**LOC542520 (Glutamine synthetase) in Zea mays [B4FR61]**

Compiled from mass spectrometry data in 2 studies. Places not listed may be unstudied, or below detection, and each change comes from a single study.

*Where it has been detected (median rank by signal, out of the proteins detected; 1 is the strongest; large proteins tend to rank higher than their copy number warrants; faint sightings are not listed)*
  callus; no. 380 of 1400 (1 study)

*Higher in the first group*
  callus induced from immature embryo (one month) vs immature embryo, in callus induced in culture from immature zygotic embryos of maize Tuxpeño VS-535 vs immature zygotic embryos of maize Tuxpeño VS-535: quantified only in Callus from immature (n=3)

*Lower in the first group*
  PEG osmotic stress vs control in sensitive line, in leaves of popcorn maize seedlings of the osmotic-sensitive inbred line 1877-3: quantified only in Sensitive control (n=3)